3-deoxy-manno-octulosonate cytidylyltransferase, mitochondrial (KDSB), Arabidopsis thaliana

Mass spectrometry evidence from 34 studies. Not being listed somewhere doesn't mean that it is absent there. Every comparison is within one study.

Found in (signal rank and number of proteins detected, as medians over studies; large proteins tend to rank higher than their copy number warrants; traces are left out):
cell suspension culture | rank 680 of 4800 (1 study)
seed | rank 1300 of 7800 (1 study)
root | rank 1600 of 6600 (5 studies, 1100 to 2900)
shoot | rank 1700 of 6000 (3 studies, 1700 to 2300)
cultured cells | rank 1400 of 3500 (3 studies, 340 to 1500)
seedling | rank 2100 of 4900 (9 studies, middle half 1900 to 2300)
whole plant | rank 2000 of 4300 (3 studies, 2000 to 2100)
leaf | rank 1800 of 3100 (5 studies, 690 to 2200)
rosette | rank 2600 of 4600 (2 studies, 2200 to 2900)
mature pollen | rank 2400 of 3700 (1 study)

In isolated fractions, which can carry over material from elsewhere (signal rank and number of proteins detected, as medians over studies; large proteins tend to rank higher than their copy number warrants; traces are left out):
root, plasma membrane | rank 350 of 4800 (1 study)
seed, polysomes | rank 1600 of 5300 (1 study)

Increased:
pNHP1 line vs wild type — leaves of 28-day-old Arabidopsis thaliana plants — 2.3× (n=3)
pNHP2 line vs wild type — leaves of 28-day-old Arabidopsis thaliana plants — 2.6× (n=3)
carbon starvation vs control with carbon, in atg5 knockout — Arabidopsis thaliana plants — 1.8× (n=4)
nitrogen starvation vs control with nitrogen, in atg8 nine-gene mutant — Arabidopsis thaliana plants — 1.6× (n=4)

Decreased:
24 h white light vs 0 h (etiolated) — whole seedlings of Arabidopsis thaliana Col-0 grown 3 days in the dark — 1.6× (n=3)
72 h white light vs 0 h (etiolated) — whole seedlings of Arabidopsis thaliana Col-0 grown 3 days in the dark — 2.2× (n=3)
96 h white light vs 0 h (etiolated) — whole seedlings of Arabidopsis thaliana Col-0 grown 3 days in the dark — 2.2× (n=3)
carbon starvation vs control with carbon, in atg8 nine-gene mutant — Arabidopsis thaliana plants — 2.3× (n=4)

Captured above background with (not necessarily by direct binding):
IMTACT affinity-purified vs crude mitochondrial fraction, flower buds — mitochondria from flower buds of Arabidopsis thaliana expressing the IMTACT construct — 2.2× (n=4)